== ARAP3 Arf-GAP with Rho-GAP domain, ANK repeat and PH domain-containing protein 3, Homo sapiens [Q8WWN8] ==

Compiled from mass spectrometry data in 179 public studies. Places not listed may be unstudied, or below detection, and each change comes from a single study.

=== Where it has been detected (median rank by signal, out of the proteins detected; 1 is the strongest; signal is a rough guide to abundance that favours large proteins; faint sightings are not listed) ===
- MelJuSo cells  no. 610 of 6700 (1 study)
- cultured breast cell line  no. 890 of 6900 (1 study)
- dermal microvascular endothelial cells  no. 930 of 6500 (1 study)
- PEO1 cells  no. 1100 of 6300 (1 study)
- endothelial cells  no. 1200 of 4300 (1 study)
- dermal lymphatic endothelial cells  no. 1200 of 4600 (1 study)
- SW1990 cells  no. 1900 of 7000 (1 study)
- THP-1 macrophages (Homo sapiens with Vaccinia virus)  no. 1900 of 7200 (1 study)
- liver sinusoidal endothelial cells  no. 2000 of 6800 (1 study)
- EA.hy926 cells  no. 2200 of 7900 (2 studies, 2100 to 2200)
- HUVEC  no. 2300 of 7500 (4 studies, 1500 to 3500)
- endothelial colony forming cells  no. 2400 of 8300 (1 study)
- lentoid bodies  no. 2500 of 8700 (1 study)
- umbilical vein endothelial cells  no. 2100 of 5900 (3 studies, 1900 to 2500)
- liver endothelial cells  no. 2600 of 8400 (1 study)
- hESC-derived organoids  no. 2400 of 7200 (1 study)
- cardiac endothelial cells  no. 2700 of 8400 (1 study)
- brain endothelial cells  no. 2800 of 8500 (1 study)
- lung endothelial cells  no. 2800 of 8500 (1 study)
- aortic endothelial cells  no. 2400 of 6100 (2 studies, 1900 to 3000)
- lung microvascular endothelial cells  no. 2100 of 4600 (1 study)
- blood outgrowth endothelial cells  no. 2900 of 8300 (1 study)
- kidney endothelial cells  no. 2900 of 8500 (1 study)
- ARPE-19 cells  no. 2900 of 8300 (1 study)
- blood neutrophils  no. 2300 of 4300 (5 studies, 1200 to 2700)
- iPSC-derived endothelial cells  no. 2900 of 6700 (1 study)
- SKM-1 cells  no. 2800 of 6000 (1 study)
- lung  no. 2900 of 6600 (2 studies, 440 to 5400)
- OCI-AML2 cells  no. 2800 of 6100 (1 study)
- embryonic stem cells  no. 3300 of 8000 (4 studies, 2500 to 4700)
- brain microvascular endothelial cells  no. 2700 of 5100 (4 studies, 1700 to 3000)
- coronary artery endothelial cells  no. 2600 of 4800 (2 studies, 2000 to 3200)
- U2OS cells  no. 3400 of 8000 (5 studies, 1700 to 5200)
- LM2 cells  no. 3300 of 7400 (1 study)
- MCF10A cells  no. 3500 of 7300 (4 studies, 3100 to 3600)
- foreskin fibroblasts  no. 3900 of 9000 (1 study)
- PLB-985 cells  no. 3300 of 5900 (1 study)
- glioma stem cells  no. 3900 of 8500 (2 studies, 3500 to 4400)
- MD55A3 cells  no. 3700 of 7700 (1 study)
- NBL-S cells  no. 2700 of 3900 (1 study)
- MUTZ-3 cells  no. 2800 of 4200 (1 study)
- DAOY cells  no. 3600 of 7000 (1 study)
- TIG-3 cells  no. 3600 of 6700 (1 study)
- OCI-AML5 cells  no. 3300 of 5900 (1 study)
- mesangial cells  no. 3600 of 6800 (1 study)
- embryoid bodies  no. 4300 of 9500 (1 study)
- pancreas  no. 3500 of 6200 (1 study)
- VCaP cells  no. 3700 of 7100 (1 study)
- induced pluripotent stem cells  no. 4000 of 7800 (10 studies, middle half 3300 to 4200)
- WM239A cells  no. 3800 of 7200 (1 study)
- fibroblasts  no. 3900 of 7500 (2 studies, 3600 to 4300)
- SUM159PT cells  no. 3800 of 6800 (2 studies, 3100 to 4600)
- PNT1A cells  no. 3400 of 5300 (1 study)
- SH-SY5Y cells  no. 4200 of 8000 (10 studies, middle half 3300 to 4400)
- BT40 cells  no. 3200 of 4600 (1 study)
- SK-N-BE(2) cells  no. 4100 of 7600 (1 study)
- THP-1 cells  no. 3700 of 6100 (1 study)
- organotypic epidermis  no. 3900 of 6700 (1 study)
- KCNR cells  no. 4500 of 8700 (1 study)
- K562 cells  no. 4000 of 6900 (3 studies, 2100 to 4600)
- DKFZ-BT40 cells  no. 3600 of 5600 (1 study)
- hTERT RPE-1 cells  no. 4300 of 7800 (2 studies, 3300 to 5300)
- MDA-MB-231 cells  no. 4500 of 8500 (6 studies, 3500 to 6200)
- A375 cells  no. 3800 of 6200 (8 studies, middle half 3400 to 4000)
- SW480 cells  no. 4400 of 8000 (2 studies, 4000 to 4800)
- SKOV3-IP1 cells  no. 3900 of 6300 (1 study)
- fibroblasts (Homo sapiens with Murine respirovirus)  no. 4200 of 7300 (1 study)
- neutrophils  no. 3500 of 5000 (1 study)
- GSC456 glioblastoma stem cells  no. 4200 of 7000 (1 study)
- placenta barrier model  no. 4300 of 7000 (1 study)
- HCT116 cells  no. 4800 of 8800 (4 studies, 3500 to 6300)
- DKFZ-BT66 cells  no. 3900 of 5700 (1 study)
- RKO cells  no. 4300 of 7000 (1 study)
- SK-MEL-147 cells  no. 4700 of 8000 (1 study)
- giant cell tumor of bone cells  no. 4400 of 7000 (1 study)
- U937 cells  no. 4500 of 7300 (1 study)
- kidney tubular epithelial cells  no. 5100 of 9200 (1 study)
- MM1 cells  no. 4100 of 5900 (1 study)
- HT-1080 cells  no. 4900 of 8500 (2 studies, 4500 to 5300)
- iPSC-derived macrophages  no. 5100 of 9100 (1 study)
- HEL92.1.7 cells  no. 4100 of 5800 (1 study)
- A-498 cells  no. 4600 of 7400 (1 study)
- cholangiocytes  no. 4600 of 7500 (1 study)
- iPSC-derived cardiomyocytes  no. 5100 of 8800 (2 studies, 4400 to 5700)
- KG-1 cells  no. 4200 of 6000 (1 study)
- Huh7 cells  no. 4300 of 6200 (1 study)
- HaCaT cells  no. 5200 of 9000 (2 studies, 5100 to 5300)
- BE(2)-C cells  no. 4800 of 7400 (1 study)
- microglia  no. 4800 of 7200 (1 study)
- cancer cell lines  no. 4600 of 6600 (1 study)
- 1BR3-hTERT cells  no. 4900 of 7400 (1 study)
- A549 cells  no. 5500 of 9300 (3 studies, 5400 to 6500)
- SK-MEL-2 cells  no. 5200 of 8000 (1 study)
- A431 cells  no. 5200 of 7900 (1 study)
- HMC3 cells  no. 5300 of 8200 (1 study)
- LPS141 cells  no. 5300 of 8200 (1 study)
- PC-3 cells  no. 5700 of 9000 (1 study)
- Mast97 cells  no. 5600 of 8700 (1 study)
- trophectoderm-like cells  no. 5600 of 8600 (1 study)
- HAP1 cells  no. 5400 of 7800 (2 studies, 4900 to 5800)
- MAST109 cells  no. 5800 of 8700 (1 study)
- PSN1 cells  no. 5900 of 8900 (1 study)
- 1321N1 cells  no. 7100 of 11000 (1 study)
- HEK293 cells  no. 7200 of 11000 (1 study)
- LS180 cells  no. 7500 of 11000 (1 study)

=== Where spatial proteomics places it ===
- cytosol  NCI-H1975 cells, NCI-H2009 cells
- nucleus (UniProt gives cytoplasm and cytoskeleton)  U2OS cells

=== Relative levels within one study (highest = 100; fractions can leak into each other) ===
- thyroid cancer cells 100, pleura cancer cell lines 58, skin cancer cell lines 40, prostate cancer cell lines 37, down to autonomic ganglia cancer cell lines 15
- CAL-51 cells 100, MDA-MB-157 cells 86, HCC38 cells 76, SUM149PT cells 69, down to T47D cells 27
- MDA-MB-231 cells 100, SUM185PE cells 97, HCC1937 cells 74, MDA-MB-468 cells 47, down to BT-549 cells 31
- embryoid bodies 100, embryonic stem cells 99, foreskin fibroblasts 55
- embryonic stem cells 100, foreskin fibroblasts 54, embryoid bodies 47
- SKM-1 cells 100, OCI-AML2 cells 94, PLB-985 cells 67, OCI-AML5 cells 63, down to Mono-Mac-6 cells 32
- A375 cells 100, SK-MEL-1 cells 57, SH-4 cells 54, G-361 cells 51, down to SK-MEL-3 cells 39
- HUVEC 100, iPSC-derived endothelial cells 62, induced pluripotent stem cells 21
- stromal vascular fraction 100, white adipose tissue 30
- RPE1 cells 100, U2OS cells 90, HCT116 cells 51, HEK293T cells 9
- SW1990 cells 100, HPAC cells 5

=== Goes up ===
- human DLD-1 colorectal cancer cells; WEHI-092 (10 µM, 6 h) vs DMSO: quantified only in WEHI-092 6 h (n=5)
- human DLD-1 colorectal adenocarcinoma cells; WEHI-092 (6 h) vs DMSO: quantified only in WEHI-092 6 h (n=5)
- human HEK293T cells; chronic heat stress 39 °C for 4 days vs 37 °C, Hsp90α knockout: 3.7x (n=3)
- human HEK293T cells; chronic heat stress 39 °C for 4 days vs 37 °C, Hsp90β knockout: 2.3x (n=3)
- human induced pluripotent stem cells 201B7 vs human dermal fibroblasts HDF1388 in culture; iPSC 201B7 vs parental dermal fibroblasts: 5.4x (n=3)
- human iPSC-derived endothelial cells vs human induced pluripotent stem cells; iPSC-derived endothelial cells (day 21) vs undifferentiated iPSCs: 2.4x (n=3)
- human K029A melanoma cells; chronic BRAF-inhibitor resistant vs parental, both DMSO-treated: 8x (n=3)
- human K562 cells with SNORD127 gene inactivated; PMA vs untreated, in SNORD127-inactivated cells: 3.4x (n=3)
- human K562 cells with SNORD98 gene inactivated; PMA vs untreated, in SNORD98-inactivated cells: 3.3x (n=4)
- human K562 cells with SNORD91A gene inactivated; PMA vs untreated, in SNORD91A-inactivated cells: 2.1x (n=4)
- human MEG-01 megakaryoblastic cells; wild-type FLI1 overexpression vs empty vector: 2.7x (n=4)
- monocyte-derived myeloid cells from healthy human blood donors; CAF-induced MDSC vs immature dendritic cells: quantified only in CAF-induced MDSC (n=3)
- human induced pluripotent stem cell-derived retinal pigment epithelium monolayers; 48 h after enzymatic dissociation vs undissociated monolayer: 1.5x (n=3)
- human RWPE-1 benign prostate epithelial cells; KSFM vs MEM culture medium in RWPE-1 cells: 1.5x (n=3)

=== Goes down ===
- human 22Rv1 prostate cancer cells vs human RWPE-1 benign prostate epithelial cells; 22Rv1 prostate cancer cells vs benign RWPE-1 cells, both in MEM: quantified only in RWPE-1 MEM (n=3)
- adrenal gland tissue from children; adrenocortical tumour vs normal adrenal tissue: 1.8x (n=32)
- human ASC/TERT1 adipose-derived mesenchymal stem cells carrying an empty vector; osteogenic induction for 14 days vs growth medium (day 0), mock control cells: 1.6x (n=3)
- 10-week cortical organoids differentiated from human induced pluripotent stem cells vs human induced pluripotent stem cells (UCLiOO017-A-1 line); cortical organoids (IDMA medium) vs undifferentiated iPSCs: quantified only in iPSC (n=3)
- human neural stem cells differentiated in culture for 14 days vs human neural stem cells in culture; 14 days of differentiation (PBS) vs undifferentiated: quantified only in undifferentiated (n=3)
- adipocytes differentiated in culture from stromal vascular fraction cells of human subcutaneous adipose tissue; rosiglitazone vs solvent control: 2.2x (n=7)
- embryoid bodies differentiated from human hi12 iPSCs vs human hi12 induced pluripotent stem cells; embryoid bodies vs iPSCs: 1.6x (n=3)
- embryoid bodies differentiated from human HS980 embryonic stem cells vs human HS980 embryonic stem cells; embryoid body differentiation vs undifferentiated stem cells: 2.1x (n=3)
- patient-derived GNS166 glioma stem cells cultured as adherent neural stem cell cultures; 5 µM FRB44 vs untreated: 1.8x (n=4)
- patient-derived GNS166 glioma stem cells cultured as adherent neural stem cell cultures; 5 µM FRB56 vs untreated: 1.7x (n=4)
- proliferative early-passage human IMR90 lung fibroblasts; Inflachromene (5 days) vs untreated: 1.6x (n=3)
- proliferative early-passage human IMR90 lung fibroblasts; DMAG-17 (3 days) vs untreated: 2x (n=3)
- induced hepatocytes differentiated from human iPSCs in culture vs human induced pluripotent stem cells; induced hepatocytes vs iPSCs, both control: quantified only in iPSC control (n=5)
- human hiPSC-derived Ngn2-induced neurons vs human hiPSCs; Ngn2-induced neurons (18 days) vs hiPSCs: 4.5x (n=2)
- H9 human embryonic stem cells differentiating into induced neurons by NGN2 induction; day 1 vs day 0 of neuronal differentiation: 2.7x (n=2)
- H9 human embryonic stem cells differentiating into induced neurons by NGN2 induction; day 2 vs day 0 of neuronal differentiation: 3.3x (n=2)
- H9 human embryonic stem cells differentiating into induced neurons by NGN2 induction; day 4 vs day 0 of neuronal differentiation: 8.9x (n=2)
- H9 human embryonic stem cells differentiating into induced neurons by NGN2 induction; day 6 vs day 0 of neuronal differentiation: 14x (n=2); this study has 3 more such comparisons
- human iPSC-derived cells carrying doxycycline-inducible NGN2, cultured feeder-free; day 7 of neuronal induction vs undifferentiated iPSCs: 5.8x (n=3)
- human iPSC-derived cells carrying doxycycline-inducible NGN2, cultured feeder-free; day 14 of neuronal induction vs undifferentiated iPSCs: 5.1x (n=3)
- human induced pluripotent stem cells differentiated into keratinocytes in culture; day 17 of differentiation vs day 0: 2.8x (n=5)
- human KOLF2.1J iPSCs differentiated into neurons in culture; day 3 of neuronal differentiation vs undifferentiated iPSCs: 5.3x (n=5)
- human KOLF2.1J iPSCs differentiated into neurons in culture; day 7 of neuronal differentiation vs undifferentiated iPSCs: 2.9x (n=5)
- human KOLF2.1J iPSCs differentiated into neurons in culture; day 10 of neuronal differentiation vs undifferentiated iPSCs: 1.9x (n=5)
- human KOLF2.1J iPSCs differentiated into neurons in culture; day 14 of neuronal differentiation vs undifferentiated iPSCs: 1.7x (n=5); this study has 2 more such comparisons
- human NGN3-inducible iPSC-derived neurons (NGN3m line) differentiated in culture; day 1 vs day 0 of doxycycline-induced NGN3 differentiation: quantified only in Day 0 (n=3)
- human NGN3-inducible iPSC-derived neurons (NGN3m line) differentiated in culture; day 3 vs day 0 of doxycycline-induced NGN3 differentiation: quantified only in Day 0 (n=3)
- human NGN3-inducible iPSC-derived neurons (NGN3m line) differentiated in culture; day 5 vs day 0 of doxycycline-induced NGN3 differentiation: quantified only in Day 0 (n=3)
- human Ff-I01 iPSCs differentiated into hepatocyte-like cells in 2D culture; day 17 of differentiation vs day 0 iPSCs: 7.7x (n=2)
- human LNCaP prostate cancer cells vs human RWPE-1 benign prostate epithelial cells; LNCaP prostate cancer cells vs benign RWPE-1 cells, both in MEM: quantified only in RWPE-1 MEM (n=3)
- human MDA-MB-231 breast cancer cells; palbociclib (7 days) vs DMSO, in serum-containing medium: 1.3x (n=2)
- human OMM2.5 uveal melanoma cells expressing Cas9 with a doxycycline-inducible CDS2 sgRNA; doxycycline-induced CDS2 knockout vs DMSO vehicle: 1.9x (n=3)
- human pancreatic ductal adenocarcinoma cells; sotorasib (5 days) vs DMSO: 1.5x (n=3)
- human PaTu-8902 pancreatic cancer cells; 500 nM brequinar (7 days) vs DMSO: 1.5x (n=3)
- human PaTu-8902 pancreatic cancer cells; 5 uM brequinar (7 days) vs DMSO: 1.6x (n=3)
- human ReNcell neural stem cells differentiated into neurons; day 3 vs day 0 of neuronal induction, 2D culture: 2.9x (n=2)
- human ReNcell neural stem cells differentiated into neurons; day 8 vs day 0 of neuronal induction, 2D culture: 2.4x (n=2)
- human ReNcell neural stem cells differentiated into neurons; day 18 vs day 0 of neuronal induction, 2D culture: 5.4x (n=2)
- human ReNcell neural stem cells differentiated into neurons; day 3 vs day 0 of neuronal induction, 3D culture: 3.7x (n=2); this study has 2 more such comparisons
- human RPE1 cells arrested in G1 with palbociclib; enlarged cells vs contact-inhibited cells, both in palbociclib for 6 days: 1.3x (n=3)
- human SH-SY5Y neuroblastoma cells; differentiated vs undifferentiated, wild type: 1.6x (n=3)
- human SH-SY5Y neuroblastoma cells; differentiation for 10 days vs undifferentiated, wild type: 1.7x (n=3)
- human SUM159 breast cancer cells; MZ1-resistant vs parental: quantified only in parental (n=4)
- human naive pluripotent stem cells differentiated in 2D culture toward trophectoderm; 2% DMSO vs N2B27 medium without DMSO: 2.6x
- tissue-engineered human veins; reconditioning with whole blood vs decellularized: 1.4x (n=15)

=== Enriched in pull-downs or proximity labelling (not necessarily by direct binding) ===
- anti-FLAG pull-downs from human HCT116 cells; FLAG-KBP1 pull-down vs empty vector: 3.8x (n=7)
- anti-FLAG pull-downs from human HKE3 cells; FLAG-KBP1 pull-down vs empty vector: 11x (n=7)
- streptavidin pull-downs of biotinylated proteins from human MRC-5/hTERT lung fibroblasts expressing TurboID fusions; IFNAR2-TurboID vs Lyn11-GFP-TurboID, both with IFN-α2 for 60 min: 4.9x (n=3)
- streptavidin pull-downs from human NB4 promyelocytic leukemia cells differentiated with ATRA for 7 days; BirA-KINDLIN3 vs wild type, both with biotin: 8x (n=3)
- streptavidin pull-downs from human NB4 promyelocytic leukemia cells differentiated with ATRA for 7 days; BirA-KINDLIN3 vs wild type, both without added biotin: 2.3x (n=3)
- streptavidin pull-downs of biotinylated proteins from human RKO cells expressing TurboID-TRIM52 vs streptavidin pull-downs of biotinylated proteins from human RKO cells expressing TurboID-EGFP; TurboID-TRIM52 pull-down vs TurboID-EGFP pull-down, both with epoxomicin: 2.7x (n=3)

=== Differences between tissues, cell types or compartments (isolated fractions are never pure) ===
- Homo sapiens CD4+ T cells; nucleus vs cytosol, resting cells: 2.4x lower (n=3)
- Homo sapiens CD4+ T cells; membrane/organelle fraction vs cytosol, resting cells: 3.5x lower (n=3)
- Homo sapiens; foreskin fibroblasts vs H9 embryonic stem cells: 1.8x lower (n=3)
- Homo sapiens; foreskin fibroblasts vs HS980 embryonic stem cells: 1.8x lower (n=3)
- Homo sapiens; immortalized HCMEC/D3 cells vs primary HBMVEC: 3.8x lower (n=3)
- Homo sapiens; HUVECs vs iPSCs: 4.5x higher (n=3)
- Homo sapiens; whole adipose tissue vs stromal vascular fraction: 3.2x lower (n=7)

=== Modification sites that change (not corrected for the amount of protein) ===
- S117 phosphorylation (Q8WWN8): human ML-1 cells; 10% serum (10 min) vs untreated: 4.6x higher (n=4)
- S128 phosphorylation (Q8WWN8): human cardiac myocytes (HCM) in culture; 10% serum (10 min) vs untreated: 44x lower (n=4)
- S128 phosphorylation (Q8WWN8): human HaCaT cells; 10% serum (10 min) vs untreated: 350x lower (n=4)
- S128 phosphorylation (Q8WWN8): human ML-1 cells; 10% serum (10 min) vs untreated: 48x lower (n=4)
- S128 phosphorylation (Q8WWN8): human OVCAR5 ovarian cancer cells; cisplatin for 24 h vs untreated, V5 control cells: 2.3x higher (n=4)
- S128 phosphorylation (Q8WWN8): human OVCAR5 ovarian cancer cells; cisplatin for 24 h vs untreated, V5-CT45 cells: 2.2x higher (n=4)
- S1337 phosphorylation (Q8WWN8): human A549 cells; HBSS starvation (1 h) vs fed DMEM: 3.6x higher (n=6)
- S1337 phosphorylation (Q8WWN8): human OVCAR5 ovarian cancer cells; cisplatin for 24 h vs untreated, V5 control cells: quantified only in V5 untreated (n=4)
- S1337 phosphorylation (Q8WWN8): human retinal pigment epithelial cells; okadaic acid vs untreated: 2.2x higher (n=3)
- S1337 phosphorylation (Q8WWN8): human pluripotent stem cells differentiating into cerebral organoids; 8 days vs 0 min of differentiation: 1.4x higher (n=4)
- S1338 phosphorylation (Q8WWN8): human retinal pigment epithelial cells; okadaic acid vs untreated: 2.4x higher (n=3)
- S1444 phosphorylation (Q8WWN8): human A549 cells; HBSS starvation (1 h) vs fed DMEM: 3x higher (n=6)
- S1444 phosphorylation (Q8WWN8): human DLD-1 cells; 10% serum (10 min) vs untreated: 1.7x lower (n=4)
- S1444 phosphorylation (Q8WWN8): human OVCAR5 ovarian cancer cells; cisplatin for 24 h vs untreated, V5 control cells: 1.9x lower (n=4)
- S1444 phosphorylation (Q8WWN8): human OVCAR5 ovarian cancer cells; cisplatin for 24 h vs untreated, V5-CT45 cells: 2x lower (n=4)
- S1444 phosphorylation (Q8WWN8): human OVCAR-8 ovarian cancer cells; brigatinib (2.5 µM, 24 h) vs untreated: 3.3x lower (n=3)
- S1444 phosphorylation (Q8WWN8): human PANC-1 pancreatic carcinoma cells; vvDD-IL2 vaccinia virus infection vs mock: 1.9x lower (n=4)
- S1444 phosphorylation (Q8WWN8): human RPE-1 retinal pigment epithelial cells; kinase-dead DYRK1A(K188R)-SFB vs wild-type DYRK1A-SFB overexpression: 1.9x higher (n=4)
- S1444 phosphorylation (Q8WWN8): human SW-480 colorectal adenocarcinoma cells; LB-100 (4 µM, 12 h) vs untreated: 1.7x higher (n=4)
- S1473 and/or S1474 phosphorylation (Q8WWN8): human 59M ovarian cancer cells; CT45 siRNA vs control siRNA, untreated: 1.9x lower (n=4)
- S1473 and/or S1474 phosphorylation (Q8WWN8): human 59M ovarian cancer cells; CT45 siRNA vs control siRNA, carboplatin: 2.1x lower (n=4)
- S235 phosphorylation (Q8WWN8): human pluripotent stem cells differentiating into cerebral organoids; 8 days vs 0 min of differentiation: 1.9x higher (n=4)
- S298 phosphorylation (Q8WWN8): human HaCaT cells; 10% serum (10 min) vs untreated: 2.1x lower (n=4)
- S695 phosphorylation (Q8WWN8): human pluripotent stem cells differentiating into cerebral organoids; 4 days vs 0 min of differentiation: 1.5x lower (n=4)
- S695 phosphorylation (Q8WWN8): human pluripotent stem cells differentiating into cerebral organoids; 8 days vs 0 min of differentiation: 2x lower (n=4)
- T1348 phosphorylation (Q8WWN8): human HaCaT cells; 10% serum (10 min) vs untreated: 1.8x higher (n=4)
- T1348 phosphorylation (Q8WWN8): human MIA PaCa-2 cells; 10% serum (10 min) vs untreated: 1.6x higher (n=4)
- Y319 phosphorylation (Q8WWN8): human K562 chronic myeloid leukemia cells and their imatinib-resistant derivative ImR; imatinib-resistant ImR vs parental K562, both drug-free: 3x lower (n=4)
- Y319 phosphorylation (Q8WWN8): human K562 chronic myeloid leukemia cells and their imatinib-resistant derivative ImR; imatinib vs untreated in K562: 5.7x lower (n=4)